Protein content of laser-microdissected tissue squares across a mouse brain hemisphere (1 to 259 of 5957)

A single mouse brain hemisphere from a study comparing an Alzheimer's disease mouse model with wild-type mice was cryosectioned and cut by laser microdissection into squares 500 µm on a side. Each square was digested and measured separately by label-free data-independent acquisition mass spectrometry. Pooled together, the squares give an overall picture of the proteins in brain tissue spanning grey and white matter regions.

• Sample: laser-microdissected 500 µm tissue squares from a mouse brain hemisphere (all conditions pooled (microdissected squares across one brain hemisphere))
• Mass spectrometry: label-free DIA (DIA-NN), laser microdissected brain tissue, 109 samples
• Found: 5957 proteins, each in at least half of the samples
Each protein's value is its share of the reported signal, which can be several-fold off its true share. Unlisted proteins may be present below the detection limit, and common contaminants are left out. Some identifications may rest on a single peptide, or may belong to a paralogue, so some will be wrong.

| rank | symbol | name | abundance (%) | found in |
| --- | --- | --- | --- | --- |
| 1 | Tubb5 | Tubulin beta-5 chain | 1.5 | 109/109 |
| 2 | Plp1 | Myelin proteolipid protein | 1.3 | 109/109 |
| 3 | Tubb2a | Tubulin beta-2A chain | 1.3 | 109/109 |
| 4 | Tuba1a | Tubulin alpha-1A chain | 1.1 | 109/109 |
| 5 | Slc25a4 | ADP/ATP translocase 1 | 0.87 | 109/109 |
| 6 | Mtco2 | Cytochrome c oxidase subunit 2 | 0.76 | 109/109 |
| 7 | Atp5f1b | ATP synthase F(1) complex catalytic subunit beta, mitochondrial | 0.76 | 109/109 |
| 8 | Tubb3 | Tubulin beta-3 chain | 0.61 | 109/109 |
| 9 | Ckb | Creatine kinase B-type | 0.57 | 109/109 |
| 10 | Tuba4a | Tubulin alpha-4A chain | 0.57 | 109/109 |
| 11 | H2ac20/Hist2h2aa1 | Histone H2A type 2-C | 0.51 | 109/109 |
| 12 | Actb | Actin, cytoplasmic 1 | 0.5 | 109/109 |
| 13 | Atp1b1 | Sodium/potassium-transporting ATPase subunit beta-1 | 0.47 | 109/109 |
| 14 | Ppia | Peptidyl-prolyl cis-trans isomerase A | 0.44 | 109/109 |
| 15 | Slc25a5 | ADP/ATP translocase 2 | 0.43 | 109/109 |
| 16 | Tubb4a | Tubulin beta-4A chain | 0.41 | 109/109 |
| 17 | Pgk1 | Phosphoglycerate kinase 1 | 0.41 | 109/109 |
| 18 | H4c1 | Histone H4 | 0.41 | 109/109 |
| 19 | Atp6v1b2 | V-type proton ATPase subunit B, brain isoform | 0.4 | 109/109 |
| 20 | Mdh2 | Malate dehydrogenase, mitochondrial | 0.4 | 109/109 |
| 21 | Ywhae | 14-3-3 protein epsilon | 0.39 | 109/109 |
| 22 | Atp1a3 | Sodium/potassium-transporting ATPase subunit alpha-3 | 0.39 | 109/109 |
| 23 | Ndufa4 | Cytochrome c oxidase subunit NDUFA4 | 0.39 | 109/109 |
| 24 | Atp1a2 | Sodium/potassium-transporting ATPase subunit alpha-2 | 0.37 | 109/109 |
| 25 | Pafah1b2 | Platelet-activating factor acetylhydrolase IB subunit alpha2 | 0.37 | 109/109 |
| 26 | Atp5f1a | ATP synthase F(1) complex subunit alpha, mitochondrial | 0.36 | 109/109 |
| 27 | Atp6v1a | V-type proton ATPase catalytic subunit A | 0.36 | 109/109 |
| 28 | Gapdh | Glyceraldehyde-3-phosphate dehydrogenase | 0.35 | 109/109 |
| 29 | Ywhaz | 14-3-3 protein zeta/delta | 0.35 | 109/109 |
| 30 | Hspa8 | Heat shock cognate 71 kDa protein | 0.35 | 109/109 |
| 31 | Sptan1 | Spectrin alpha chain, non-erythrocytic 1 | 0.34 | 109/109 |
| 32 | Dlat | Dihydrolipoyllysine-residue acetyltransferase component of pyruvate dehydrogenase complex, mitochondrial | 0.34 | 109/109 |
| 33 | Vsnl1 | Visinin-like protein 1 | 0.33 | 109/109 |
| 34 | Atp5mg | ATP synthase F(0) complex subunit g, mitochondrial | 0.33 | 109/109 |
| 35 | Pkm | Pyruvate kinase PKM | 0.33 | 109/109 |
| 36 | Camk2a | Calcium/calmodulin-dependent protein kinase type II subunit alpha | 0.32 | 109/109 |
| 37 | Aco2 | Aconitate hydratase, mitochondrial | 0.32 | 109/109 |
| 38 | Mdh1 | Malate dehydrogenase, cytoplasmic | 0.32 | 109/109 |
| 39 | Dnm1 | Dynamin-1 | 0.31 | 109/109 |
| 40 | Eno1 | Alpha-enolase | 0.31 | 109/109 |
| 41 | Camk2b | Calcium/calmodulin-dependent protein kinase type II subunit beta | 0.31 | 109/109 |
| 42 | Dpysl2 | Dihydropyrimidinase-related protein 2 | 0.3 | 109/109 |
| 43 | Cltc | Clathrin heavy chain 1 | 0.28 | 109/109 |
| 44 | Gng2 | Guanine nucleotide-binding protein G(I)/G(S)/G(O) subunit gamma-2 | 0.28 | 109/109 |
| 45 | Nsf | Vesicle-fusing ATPase | 0.28 | 109/109 |
| 46 | Sptbn1 | Spectrin beta chain, non-erythrocytic 1 | 0.27 | 109/109 |
| 47 | Pebp1 | Phosphatidylethanolamine-binding protein 1 | 0.27 | 109/109 |
| 48 | Stxbp1 | Syntaxin-binding protein 1 | 0.27 | 109/109 |
| 49 | Cntn1 | Contactin-1 | 0.26 | 109/109 |
| 50 | Mbp | Myelin basic protein | 0.26 | 109/109 |
| 51 | H2bc7/H2bc14/H2bc3/… | Histone H2B type 1-F/J/L | 0.26 | 109/109 |
| 52 | Kxd1 | KxDL motif-containing protein 1 | 0.25 | 109/109 |
| 53 | Aldoc | Fructose-bisphosphate aldolase C | 0.25 | 109/109 |
| 54 | Mif | Macrophage migration inhibitory factor | 0.24 | 109/109 |
| 55 | Got1 | Aspartate aminotransferase, cytoplasmic | 0.24 | 109/109 |
| 56 | Ppp3ca | Protein phosphatase 3 catalytic subunit alpha | 0.24 | 109/109 |
| 57 | Ldhb | L-lactate dehydrogenase B chain | 0.24 | 109/109 |
| 58 | Atp5mf | ATP synthase F(0) complex subunit f, mitochondrial | 0.23 | 109/109 |
| 59 | Ndufs8 | NADH dehydrogenase [ubiquinone] iron-sulfur protein 8, mitochondrial | 0.22 | 109/109 |
| 60 | Actn1 | Alpha-actinin-1 | 0.22 | 109/109 |
| 61 | Ckmt1 | Creatine kinase U-type, mitochondrial | 0.22 | 109/109 |
| 62 | Ndufa13 | NADH dehydrogenase [ubiquinone] 1 alpha subcomplex subunit 13 | 0.21 | 109/109 |
| 63 | Basp1 | Brain acid soluble protein 1 | 0.21 | 98/109 |
| 64 | Got2 | Aspartate aminotransferase, mitochondrial | 0.21 | 109/109 |
| 65 | Syt1 | Synaptotagmin-1 | 0.21 | 109/109 |
| 66 | Cnp | 2',3'-cyclic-nucleotide 3'-phosphodiesterase | 0.21 | 109/109 |
| 67 | Gdi1 | Rab GDP dissociation inhibitor alpha | 0.21 | 109/109 |
| 68 | Eno2 | Gamma-enolase | 0.21 | 109/109 |
| 69 | Prdx6 | Peroxiredoxin-6 | 0.21 | 109/109 |
| 70 | Hk1 | Hexokinase-1 | 0.2 | 109/109 |
| 71 | Hspd1 | 60 kDa heat shock protein, mitochondrial | 0.2 | 109/109 |
| 72 | Gpm6a | Neuronal membrane glycoprotein M6-a | 0.19 | 109/109 |
| 73 | Aldoa | Fructose-bisphosphate aldolase A | 0.19 | 109/109 |
| 74 | Acot7 | Cytosolic acyl coenzyme A thioester hydrolase | 0.19 | 109/109 |
| 75 | Ncdn | Neurochondrin | 0.19 | 109/109 |
| 76 | Pdhb | Pyruvate dehydrogenase E1 component subunit beta, mitochondrial | 0.19 | 109/109 |
| 77 | Ndufb6 | NADH dehydrogenase [ubiquinone] 1 beta subcomplex subunit 6 | 0.19 | 109/109 |
| 78 | 9830107B12Rik | RIKEN cDNA 9830107B12 gene | 0.19 | 109/109 |
| 79 | Arf2 | ADP-ribosylation factor 2 | 0.19 | 109/109 |
| 80 | Prdx5 | Peroxiredoxin-5, mitochondrial | 0.19 | 109/109 |
| 81 | Abat | 4-aminobutyrate aminotransferase, mitochondrial | 0.18 | 109/109 |
| 82 | Pfkm | ATP-dependent 6-phosphofructokinase, muscle type | 0.18 | 109/109 |
| 83 | Phf24 | PHD finger protein 24 | 0.18 | 109/109 |
| 84 | Gda | Guanine deaminase | 0.18 | 109/109 |
| 85 | Atp2a2 | Sarcoplasmic/endoplasmic reticulum calcium ATPase 2 | 0.18 | 109/109 |
| 86 | Slc1a2 | Excitatory amino acid transporter 2 | 0.18 | 109/109 |
| 87 | Synj1 | Synaptojanin-1 | 0.18 | 109/109 |
| 88 | Calm3 | Calmodulin-3 | 0.17 | 109/109 |
| 89 | Ndufs1 | NADH-ubiquinone oxidoreductase 75 kDa subunit, mitochondrial | 0.17 | 109/109 |
| 90 | Atp1a1 | Sodium/potassium-transporting ATPase subunit alpha-1 | 0.17 | 109/109 |
| 91 | Ndrg2 | Protein NDRG2 | 0.17 | 109/109 |
| 92 | Hspe1 | 10 kDa heat shock protein, mitochondrial | 0.17 | 109/109 |
| 93 | Ywhag | 14-3-3 protein gamma | 0.17 | 109/109 |
| 94 | Ldha | L-lactate dehydrogenase A chain | 0.17 | 109/109 |
| 95 | Gpi | Glucose-6-phosphate isomerase | 0.17 | 109/109 |
| 96 | Rtn1 | Reticulon | 0.17 | 109/109 |
| 97 | Hpca | Neuron-specific calcium-binding protein hippocalcin | 0.17 | 109/109 |
| 98 | Thy1 | Thy-1 membrane glycoprotein | 0.17 | 108/109 |
| 99 | Bin1 | Myc box-dependent-interacting protein 1 | 0.17 | 109/109 |
| 100 | Vdac3 | Non-selective voltage-gated ion channel VDAC3 | 0.17 | 109/109 |
| 101 | Ppp2r1a | Serine/threonine-protein phosphatase 2A 65 kDa regulatory subunit A alpha isoform | 0.17 | 109/109 |
| 102 | Gnao1 | Guanine nucleotide-binding protein G(o) subunit alpha | 0.16 | 109/109 |
| 103 | Park7 | Parkinson disease protein 7 homolog | 0.16 | 109/109 |
| 104 | Hspa12a | Heat shock 70 kDa protein 12A | 0.16 | 109/109 |
| 105 | Atp6v1e1 | V-type proton ATPase subunit E 1 | 0.16 | 109/109 |
| 106 | Vdac1 | Non-selective voltage-gated ion channel VDAC1 | 0.16 | 109/109 |
| 107 | Atp5pb | ATP synthase peripheral stalk subunit b, mitochondrial | 0.16 | 109/109 |
| 108 | Cs | Citrate synthase, mitochondrial | 0.16 | 109/109 |
| 109 | Ak1 | Adenylate kinase isoenzyme 1 | 0.16 | 109/109 |
| 110 | Atp2b1 | Plasma membrane calcium-transporting ATPase 1 | 0.16 | 109/109 |
| 111 | Uqcrc1 | Cytochrome b-c1 complex subunit 1, mitochondrial | 0.16 | 109/109 |
| 112 | Snap25 | Synaptosomal-associated protein 25 | 0.16 | 109/109 |
| 113 | Hsp90ab1 | Heat shock protein HSP 90-beta | 0.16 | 109/109 |
| 114 | Gdi2 | Rab GDP dissociation inhibitor beta | 0.16 | 109/109 |
| 115 | Ywhab | 14-3-3 protein beta/alpha | 0.15 | 109/109 |
| 116 | Sh3gl2 | Endophilin-A1 | 0.15 | 109/109 |
| 117 | Hnrnpk | Heterogeneous nuclear ribonucleoprotein K | 0.15 | 109/109 |
| 118 | Atp2b2 | Plasma membrane calcium-transporting ATPase 2 | 0.15 | 109/109 |
| 119 | Septin5 | Septin-5 | 0.15 | 109/109 |
| 120 | Pfn1 | Profilin-1 | 0.15 | 109/109 |
| 121 | Eef1a2 | Elongation factor 1-alpha 2 | 0.15 | 109/109 |
| 122 | Nefm | Neurofilament medium polypeptide | 0.15 | 109/109 |
| 123 | Gna13 | Guanine nucleotide-binding protein subunit alpha-13 | 0.15 | 109/109 |
| 124 | Atp6v0a1 | V-type proton ATPase 116 kDa subunit a 1 | 0.15 | 109/109 |
| 125 | Stmn1 | Stathmin | 0.14 | 109/109 |
| 126 | Ndufs3 | NADH dehydrogenase [ubiquinone] iron-sulfur protein 3, mitochondrial | 0.14 | 109/109 |
| 127 | Vcp | Transitional endoplasmic reticulum ATPase | 0.14 | 109/109 |
| 128 | Pfkp | ATP-dependent 6-phosphofructokinase, platelet type | 0.14 | 109/109 |
| 129 | Cpne6 | Copine-6 | 0.14 | 109/109 |
| 130 | Hsp90aa1 | Heat shock protein HSP 90-alpha | 0.14 | 109/109 |
| 131 | Cox4i1 | Cytochrome c oxidase subunit 4 isoform 1, mitochondrial | 0.14 | 109/109 |
| 132 | Gng12 | Guanine nucleotide-binding protein G(I)/G(S)/G(O) subunit gamma-12 | 0.14 | 109/109 |
| 133 | Eef2 | Elongation factor 2 | 0.14 | 109/109 |
| 134 | Syp | Synaptophysin | 0.14 | 109/109 |
| 135 | Ndufb10 | NADH dehydrogenase [ubiquinone] 1 beta subcomplex subunit 10 | 0.14 | 109/109 |
| 136 | Dstn | Destrin | 0.14 | 109/109 |
| 137 | Pdha1 | Pyruvate dehydrogenase E1 component subunit alpha, somatic form, mitochondrial | 0.13 | 109/109 |
| 138 | Tppp | Tubulin polymerization-promoting protein | 0.13 | 109/109 |
| 139 | Sdhb | Succinate dehydrogenase [ubiquinone] iron-sulfur subunit, mitochondrial | 0.13 | 109/109 |
| 140 | Fh | Fumarate hydratase, mitochondrial | 0.13 | 109/109 |
| 141 | Arf5 | ADP-ribosylation factor 5 | 0.13 | 109/109 |
| 142 | Slc25a12 | Electrogenic aspartate/glutamate antiporter SLC25A12, mitochondrial | 0.13 | 109/109 |
| 143 | Stip1 | Stress-induced-phosphoprotein 1 | 0.13 | 109/109 |
| 144 | Nptn | Neuroplastin | 0.13 | 109/109 |
| 145 | Nefl | Neurofilament light polypeptide | 0.13 | 109/109 |
| 146 | Atp6v1h | V-type proton ATPase subunit H | 0.13 | 109/109 |
| 147 | Rab1b | Ras-related protein Rab-1B | 0.13 | 109/109 |
| 148 | Map1a | Microtubule-associated protein 1A | 0.13 | 109/109 |
| 149 | Syn1 | Synapsin-1 | 0.13 | 109/109 |
| 150 | Epb41l3 | Band 4.1-like protein 3 | 0.13 | 109/109 |
| 151 | Snap91 | Clathrin coat assembly protein AP180 | 0.13 | 109/109 |
| 152 | Pacsin1 | Protein kinase C and casein kinase substrate in neurons protein 1 | 0.12 | 109/109 |
| 153 | Slc25a3 | Solute carrier family 25 member 3 | 0.12 | 109/109 |
| 154 | Cfl1 | Cofilin-1 | 0.12 | 109/109 |
| 155 | Glud1 | Glutamate dehydrogenase 1, mitochondrial | 0.12 | 109/109 |
| 156 | Ap2m1 | AP-2 complex subunit mu | 0.12 | 109/109 |
| 157 | Uba1 | Ubiquitin-like modifier-activating enzyme 1 | 0.12 | 109/109 |
| 158 | Napb | Beta-soluble NSF attachment protein | 0.12 | 109/109 |
| 159 | Eif4a2 | Eukaryotic initiation factor 4A-II | 0.12 | 109/109 |
| 160 | Tkt | Transketolase | 0.12 | 109/109 |
| 161 | Stx1a | Syntaxin-1A | 0.12 | 109/109 |
| 162 | Gfap | Glial fibrillary acidic protein | 0.12 | 109/109 |
| 163 | Atp6v1c1 | V-type proton ATPase subunit C 1 | 0.12 | 109/109 |
| 164 | Septin11 | Septin-11 | 0.12 | 109/109 |
| 165 | Dync1h1 | Cytoplasmic dynein 1 heavy chain 1 | 0.12 | 109/109 |
| 166 | Ncam1 | Neural cell adhesion molecule 1 | 0.12 | 109/109 |
| 167 | Syn2 | Synapsin-2 | 0.11 | 109/109 |
| 168 | Mog | Myelin-oligodendrocyte glycoprotein | 0.11 | 105/109 |
| 169 | Uqcrc2 | Cytochrome b-c1 complex subunit 2, mitochondrial | 0.11 | 109/109 |
| 170 | Ap2a2 | AP-2 complex subunit alpha-2 | 0.11 | 109/109 |
| 171 | Ndufv2 | NADH dehydrogenase [ubiquinone] flavoprotein 2, mitochondrial | 0.11 | 109/109 |
| 172 | Tubb6 | Tubulin beta-6 chain | 0.11 | 109/109 |
| 173 | Slc6a6 | Sodium- and chloride-dependent taurine transporter | 0.11 | 107/109 |
| 174 | Tubal3 | Tubulin alpha chain-like 3 | 0.11 | 108/109 |
| 175 | Map6 | Microtubule-associated protein 6 | 0.11 | 109/109 |
| 176 | Ina | Alpha-internexin | 0.11 | 109/109 |
| 177 | Ndufa9 | NADH dehydrogenase [ubiquinone] 1 alpha subcomplex subunit 9, mitochondrial | 0.11 | 109/109 |
| 178 | C1qbp | Complement component 1 Q subcomponent-binding protein, mitochondrial | 0.11 | 109/109 |
| 179 | Cmpk1 | UMP-CMP kinase | 0.11 | 109/109 |
| 180 | Prdx2 | Peroxiredoxin-2 | 0.11 | 109/109 |
| 181 | Hspa9 | Stress-70 protein, mitochondrial | 0.11 | 109/109 |
| 182 | Slc25a11 | Mitochondrial 2-oxoglutarate/malate carrier protein | 0.11 | 109/109 |
| 183 | Skp1 | S-phase kinase-associated protein 1 | 0.11 | 109/109 |
| 184 | Rab7a | Ras-related protein Rab-7a | 0.11 | 109/109 |
| 185 | Arhgdia | Rho GDP-dissociation inhibitor 1 | 0.1 | 109/109 |
| 186 | Ogdh | 2-oxoglutarate dehydrogenase complex component E1 | 0.1 | 109/109 |
| 187 | Ap2b1 | AP-2 complex subunit beta | 0.1 | 109/109 |
| 188 | Septin7 | Septin-7 | 0.1 | 109/109 |
| 189 | Vamp2 | Vesicle-associated membrane protein 2 | 0.1 | 109/109 |
| 190 | Tpi1 | Triosephosphate isomerase | 0.1 | 109/109 |
| 191 | Phb2 | Prohibitin-2 | 0.1 | 109/109 |
| 192 | Slc3a2 | Amino acid transporter heavy chain SLC3A2 | 0.1 | 109/109 |
| 193 | Hspa4 | Heat shock 70 kDa protein 4 | 0.1 | 109/109 |
| 194 | Rab15 | Ras-related protein Rab-15 | 0.1 | 109/109 |
| 195 | Rab3a | Ras-related protein Rab-3A | 0.1 | 109/109 |
| 196 | Cttn | Src substrate cortactin | 0.099 | 109/109 |
| 197 | Hspa5 | Endoplasmic reticulum chaperone BiP | 0.099 | 109/109 |
| 198 | Gstm1 | Glutathione S-transferase Mu 1 | 0.095 | 109/109 |
| 199 | Atp5pd | ATP synthase peripheral stalk subunit d, mitochondrial | 0.094 | 109/109 |
| 200 | Crmp1 | Dihydropyrimidinase-related protein 1 | 0.094 | 109/109 |
| 201 | Ap2a1 | AP-2 complex subunit alpha-1 | 0.094 | 109/109 |
| 202 | Pygb | Glycogen phosphorylase, brain form | 0.094 | 109/109 |
| 203 | Tufm | Elongation factor Tu, mitochondrial | 0.093 | 109/109 |
| 204 | Acsl6 | Long-chain-fatty-acid--CoA ligase 6 | 0.092 | 109/109 |
| 205 | Rpl4 | Large ribosomal subunit protein uL4 | 0.092 | 109/109 |
| 206 | Mgst3 | Glutathione S-transferase 3, mitochondrial | 0.091 | 109/109 |
| 207 | Ppp2cb | Serine/threonine-protein phosphatase 2A catalytic subunit beta isoform | 0.091 | 109/109 |
| 208 | Tnr | Tenascin-R | 0.091 | 109/109 |
| 209 | Idh3a | Isocitrate dehydrogenase [NAD] subunit alpha, mitochondrial | 0.091 | 109/109 |
| 210 | Cox5b | Cytochrome c oxidase subunit 5B, mitochondrial | 0.09 | 109/109 |
| 211 | Pgam1 | Phosphoglycerate mutase 1 | 0.09 | 109/109 |
| 212 | Tpm1 | Tropomyosin alpha-1 chain | 0.089 | 108/109 |
| 213 | Hnrnpa1 | Heterogeneous nuclear ribonucleoprotein A1 | 0.088 | 109/109 |
| 214 | Scrn1 | Secernin-1 | 0.088 | 109/109 |
| 215 | Tagln3 | Transgelin-3 | 0.088 | 109/109 |
| 216 | Pfkl | ATP-dependent 6-phosphofructokinase, liver type | 0.087 | 109/109 |
| 217 | Pura | Transcriptional activator protein Pur-alpha | 0.087 | 109/109 |
| 218 | Hnrnpa2b1 | Heterogeneous nuclear ribonucleoproteins A2/B1 | 0.087 | 109/109 |
| 219 | Ppp1ca | Serine/threonine-protein phosphatase PP1-alpha catalytic subunit | 0.086 | 109/109 |
| 220 | Dbi | Acyl-CoA-binding protein | 0.086 | 108/109 |
| 221 | Efhd2 | EF-hand domain-containing protein D2 | 0.086 | 109/109 |
| 222 | Uqcrfs1 | Cytochrome b-c1 complex subunit Rieske, mitochondrial | 0.086 | 109/109 |
| 223 | Anxa6 | Annexin A6 | 0.085 | 109/109 |
| 224 | Stx1b | Syntaxin-1B | 0.085 | 109/109 |
| 225 | Tubb4b | Tubulin beta-4B chain | 0.085 | 96/109 |
| 226 | Ndufv1 | NADH dehydrogenase [ubiquinone] flavoprotein 1, mitochondrial | 0.085 | 109/109 |
| 227 | Actr1b | Beta-centractin | 0.084 | 109/109 |
| 228 | Dbn1 | Drebrin | 0.084 | 109/109 |
| 229 | Dnm1l | Dynamin-1-like protein | 0.084 | 109/109 |
| 230 | Prkacb | cAMP-dependent protein kinase catalytic subunit beta | 0.084 | 109/109 |
| 231 | Hspa2 | Heat shock-related 70 kDa protein 2 | 0.083 | 109/109 |
| 232 | Dnm3 | Dynamin-3 | 0.083 | 109/109 |
| 233 | Ap2s1 | AP-2 complex subunit sigma | 0.083 | 109/109 |
| 234 | Gnai1 | Guanine nucleotide-binding protein G(i) subunit alpha-1 | 0.082 | 109/109 |
| 235 | Sod2 | Superoxide dismutase [Mn], mitochondrial | 0.082 | 109/109 |
| 236 | Slc1a3 | Excitatory amino acid transporter 1 | 0.081 | 109/109 |
| 237 | Hpcal4 | Hippocalcin-like protein 4 | 0.081 | 109/109 |
| 238 | Ube2n | Ubiquitin-conjugating enzyme E2 N | 0.081 | 109/109 |
| 239 | Ndufs2 | NADH dehydrogenase [ubiquinone] iron-sulfur protein 2, mitochondrial | 0.08 | 109/109 |
| 240 | Gpd2 | Glycerol-3-phosphate dehydrogenase, mitochondrial | 0.08 | 109/109 |
| 241 | Vdac2 | Non-selective voltage-gated ion channel VDAC2 | 0.08 | 109/109 |
| 242 | Rap2b | Ras-related protein Rap-2b | 0.08 | 109/109 |
| 243 | Sucla2 | Succinate--CoA ligase [ADP-forming] subunit beta, mitochondrial | 0.08 | 109/109 |
| 244 | Nme1 | Nucleoside diphosphate kinase A | 0.079 | 109/109 |
| 245 | Sars1 | Serine--tRNA ligase, cytoplasmic | 0.079 | 109/109 |
| 246 | Ppp3r1 | Calcineurin subunit B type 1 | 0.079 | 109/109 |
| 247 | Rab11b | Ras-related protein Rab-11B | 0.079 | 109/109 |
| 248 | Prxl2a | Peroxiredoxin-like 2A | 0.079 | 109/109 |
| 249 | Cox5a | Cytochrome c oxidase subunit 5A, mitochondrial | 0.079 | 109/109 |
| 250 | Atp6v1d | V-type proton ATPase subunit D | 0.078 | 109/109 |
| 251 | Prkcb | Protein kinase C beta type | 0.078 | 109/109 |
| 252 | Snca | Alpha-synuclein | 0.076 | 108/109 |
| 253 | Lgi1 | Leucine-rich glioma-inactivated protein 1 | 0.076 | 109/109 |
| 254 | Rap1a | Ras-related protein Rap-1A | 0.076 | 109/109 |
| 255 | Dpysl3 | Dihydropyrimidinase-related protein 3 | 0.076 | 109/109 |
| 256 | Atp5po | ATP synthase peripheral stalk subunit OSCP, mitochondrial | 0.076 | 109/109 |
| 257 | Usp5 | Ubiquitin carboxyl-terminal hydrolase 5 | 0.075 | 109/109 |
| 258 | Gng4 | Guanine nucleotide-binding protein G(I)/G(S)/G(O) subunit gamma-4 | 0.075 | 109/109 |
| 259 | Syngr1 | Synaptogyrin-1 | 0.074 | 104/109 |

Tubulins, the myelin proteins Plp1 and Mbp, and mitochondrial energy-metabolism proteins such as the ADP/ATP translocases and ATP synthase subunits sit near the top, as expected for brain tissue rich in axons and myelin. Neuronal signalling and synaptic proteins, including Camk2a, Camk2b, Dnm1 and Stxbp1, are also highly ranked. The values are each protein's share of the total signal, not absolute amounts. All squares come from one hemisphere of a single animal, so they are not independent biological replicates. Because the squares cover a whole hemisphere, the list blends many brain regions and cell types.